# Proteins co-purifying with PCM1-GFP satellites in chicken CEP152 knockout DT40 cells

CEP152 is a scaffold that recruits the kinase PLK4 to initiate centriole duplication, so DT40 chicken B-lymphoma cells lacking it have no centrioles. In these cells, endogenous PCM1, the core scaffold of centriolar satellites, is tagged with GFP. Satellites were enriched on a sucrose gradient after brief nocodazole and cytochalasin B treatment, then pulled down with anti-GFP antibody. The pull-down is compared with an IgG isotype control from the same fractions.

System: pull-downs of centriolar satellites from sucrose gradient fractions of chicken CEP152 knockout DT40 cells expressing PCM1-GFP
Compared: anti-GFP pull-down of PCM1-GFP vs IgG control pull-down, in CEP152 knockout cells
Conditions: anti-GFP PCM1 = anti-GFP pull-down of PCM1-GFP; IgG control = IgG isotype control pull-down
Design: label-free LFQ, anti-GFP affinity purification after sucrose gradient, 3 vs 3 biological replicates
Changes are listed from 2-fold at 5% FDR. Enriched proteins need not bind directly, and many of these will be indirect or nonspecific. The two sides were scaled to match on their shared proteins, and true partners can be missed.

Of 399 proteins tested, 148 were enriched.

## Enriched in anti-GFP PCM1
id	description	fold_change	replicates_agreeing
PCM1	Pericentriolar material 1 protein	86000-fold	3/3
TBC1D31	Uncharacterized protein	4600-fold	2/2
HERC2	Uncharacterized protein	3900-fold	3/3
AKAP9	Uncharacterized protein	3800-fold	3/3
MIB1	Uncharacterized protein	2800-fold	3/3
CDK5RAP2	Uncharacterized protein	2400-fold	2/2
CEP131	Uncharacterized protein	1900-fold	3/3
F1NPE2	Isoform of A0A1D5PD78, Uncharacterized protein	1700-fold	2/2
BICD2	Uncharacterized protein	1500-fold	2/2
CEP170	Isoform of A0A1D5PAG3, Uncharacterized protein	1400-fold	3/3
CCDC14	Uncharacterized protein	1000-fold	2/2
E1C3K2	Uncharacterized protein	970-fold	2/2
WDR37	Uncharacterized protein	780-fold	2/2
CCDC61	Centrosomal protein CCDC61	650-fold	2/2
BBS4	Uncharacterized protein	600-fold	2/2
PCNT	Uncharacterized protein	250-fold	3/3
CENPJ	Uncharacterized protein	240-fold	3/3
PIBF1	Uncharacterized protein	160-fold	2/2
CEP290	Isoform of A0A1D5PJC4, Uncharacterized protein	150-fold	2/2
DYNC1H1	Uncharacterized protein	140-fold	3/3
CENPE	Uncharacterized protein	120-fold	2/2
MYCBP2	Isoform of A0A1D5P7R9, Uncharacterized protein	120-fold	3/3
CNTRL	Uncharacterized protein	100-fold	3/3
TUBGCP3	Gamma-tubulin complex component	98-fold	2/2
CEP250	Uncharacterized protein	79-fold	2/2
CEP135	Uncharacterized protein	77-fold	2/2
TUBG1	Tubulin gamma chain	38-fold	3/3
TUBGCP2	Gamma-tubulin complex component	34-fold	3/3
TUBA3E	Tubulin alpha-8 chain	28-fold	3/3
Gga.6352	Trifunctional enzyme subunit beta, mitochondrial	26-fold	3/3
MYL6	Myosin light polypeptide 6	18-fold	2/2
DYNC1LI1	Cytoplasmic dynein 1 light intermediate chain 1	17-fold	2/2
LMNB2	Lamin-B2	16-fold	2/2
PGAM5	Uncharacterized protein	15-fold	3/3
KIAA1328	Uncharacterized protein	15-fold	2/2
YME1L1	Isoform of A0A1D5P7R8, Uncharacterized protein	13-fold	3/3
PFKP	Isoform of A0A1D5NYM1, ATP-dependent 6-phosphofructokinase	13-fold	3/3
YWHAE	14-3-3 protein epsilon	12-fold	3/3
P09652	Tubulin beta-4 chain	8.8-fold	3/3
P09244	Tubulin beta-7 chain	8.5-fold	3/3
F1P360	Uncharacterized protein	7.6-fold	2/2

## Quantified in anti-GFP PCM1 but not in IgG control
gene_or_accession	protein	replicates_detected
CEP95	Uncharacterized protein	3/3
A0A1D5P981	Uncharacterized protein	3/3
FGFR1OP	Centrosomal protein 43	3/3
HAUS6	Uncharacterized protein	3/3
SPICE1	Uncharacterized protein	3/3
F1N9M1	Uncharacterized protein	3/3
DCTN2	Dynactin subunit 2	3/3
CEP20	Centrosomal protein 20	3/3
CEP128	Uncharacterized protein	3/3
PRKAR2A	Uncharacterized protein	3/3
POC1A	Uncharacterized protein	3/3
PPP2R3C	Uncharacterized protein	3/3
USP9X	Uncharacterized protein	3/3
CEP120	Uncharacterized protein	3/3
HAUS8	Isoform of E1BQW3, Uncharacterized protein	3/3
HAUS2	Uncharacterized protein	3/3
DYNC1I2	Isoform of A0A1D5PGM1, Uncharacterized protein	3/3
CEP57	Uncharacterized protein	3/3
CEP63	Centrosomal protein of 63 kDa	3/3
DZIP1	Uncharacterized protein	3/3
CETN2	Uncharacterized protein	3/3
CLASP1	Uncharacterized protein	3/3
CALM	Calmodulin	3/3
LACTB	Uncharacterized protein	3/3
DCTN3	Isoform of Q5ZK19, Uncharacterized protein	3/3
LRRCC1	Uncharacterized protein	3/3
C14ORF80	Uncharacterized protein	3/3
ODF2	Outer dense fiber protein 2	3/3
CETN1	Uncharacterized protein	3/3
CCDC66	Uncharacterized protein	3/3
CEP192	Uncharacterized protein	3/3
KIF14	Uncharacterized protein	3/3
A0A1D5PEQ2	Uncharacterized protein	3/3
CEP97	Uncharacterized protein	3/3
EDC4	Isoform of A0A1D5P1Q3, Uncharacterized protein	3/3
C12H3ORF14	Uncharacterized protein	3/3
BBS2	Bardet-Biedl syndrome 2 protein homolog	3/3
ASPM	Uncharacterized protein	3/3
CCP110	Isoform of F1NHK0, Uncharacterized protein	3/3
PRC1	Uncharacterized protein	3/3
E1C5B2	Uncharacterized protein	3/3
CENPF	Uncharacterized protein	3/3
POC1B	Isoform of A0A1D5PLI7, Uncharacterized protein	3/3
A0A1D5PBR9	Uncharacterized protein	3/3
MYH9	Myosin-9	3/3
CEP70	Uncharacterized protein	3/3
MDM1	Isoform of Q5ZMW6, Nuclear protein MDM1	3/3
HOOK3	Uncharacterized protein	3/3
NAP1L1	Isoform of E1BZS2, Uncharacterized protein	3/3
MYH10	Isoform of Q789A4, Nonmuscle myosin heavy chain	3/3
CUL3	Uncharacterized protein	3/3
ACTR10	Uncharacterized protein	3/3
ACAD11	Acyl-CoA dehydrogenase family member 11	3/3
KIF2C	Kinesin-like protein	3/3
SDCCAG8	Uncharacterized protein	3/3
NDC80	Kinetochore protein NDC80 homolog	3/3
A0A1D5NWD7	Uncharacterized protein	3/3
BBS7	Uncharacterized protein	3/3
CAPZB	F-actin-capping protein subunit beta isoforms 1 and 2	3/3
A0A1D5PSD3	Uncharacterized protein	3/3
SETDB1	Histone-lysine N-methyltransferase	3/3
CBY1	Uncharacterized protein	3/3
A0A1D5P698	Uncharacterized protein	3/3
E1C4E1	Uncharacterized protein	3/3
A0A1D5PBD1	Uncharacterized protein	3/3
MAP2	Microtubule-associated protein	3/3
MAP7D1	Uncharacterized protein	3/3
TUBB2B	Tubulin beta-1 chain	3/3
F1P446	Uncharacterized protein	3/3
A0A1L1RQ33	Uncharacterized protein	3/3
SAV1	Protein salvador homolog 1	3/3
UTP15	U3 small nucleolar RNA-associated protein 15 homolog	3/3
BBS9	Uncharacterized protein	3/3
FAM83D	Uncharacterized protein	3/3
RACGAP1	Uncharacterized protein	3/3
PSMA1	Proteasome subunit alpha type-1	3/3
TTC8	Isoform of E1C4G5, Uncharacterized protein	3/3
YEATS2	Isoform of A0A1D5NX41, Uncharacterized protein	3/3
LOC770011	Myosin regulatory light chain 2, smooth muscle minor isoform	3/3
TUBGCP4	Gamma-tubulin complex component	3/3
VTI1B	Uncharacterized protein	3/3
FKBP15	Isoform of A0A1D5PYB9, Peptidylprolyl isomerase	3/3
WDR47	Uncharacterized protein	3/3
A0A1D5PRM9	Uncharacterized protein	3/3
A0A1D5P3P2	Uncharacterized protein	3/3
DYL1	Dynein light chain	3/3
TRIM41	RING-type E3 ubiquitin transferase	3/3
Gga.8044	Thioredoxin-dependent peroxide reductase, mitochondrial	3/3
PPP2R3B	Uncharacterized protein	3/3
FCHSD1	Uncharacterized protein	3/3
LRRC45	Leucine-rich repeat-containing protein 45	3/3
RCN2	Uncharacterized protein	3/3
NUMA1	Isoform of A0A1D5PGT1, Uncharacterized protein	3/3
A0A1D5PR64	Uncharacterized protein	3/3
SPRYD3	Uncharacterized protein	3/3
E1C5T0	Uncharacterized protein	3/3
CAPZA2	F-actin-capping protein subunit alpha-2	3/3
CEP112	Uncharacterized protein	3/3
CEP85L	Isoform of A0A1D5PKU5, Uncharacterized protein	3/3
DYNC1LI2	Isoform of A0A1D5PGA9, Uncharacterized protein	3/3
STK3	Uncharacterized protein	3/3
CDK1	Cyclin-dependent kinase 1	3/3
BAG2	Uncharacterized protein	3/3
RPL7	Large ribosomal subunit protein uL30	3/3
MAPRE1	Microtubule-associated protein RP/EB family member 1	3/3
E1BW54	Uncharacterized protein	3/3
PSMC1	26S proteasome regulatory subunit 4	3/3

TBC1D31, HERC2, MIB1, AKAP9, CDK5RAP2 and CEP131 are among the most strongly enriched partners of PCM1. Several centrosomal proteins are also recovered in these acentriolar cells, including CENPJ, CEP135, CCDC61 and the gamma-tubulin complex component TUBGCP3. This is consistent with satellites holding centrosomal proteins independently of centrioles.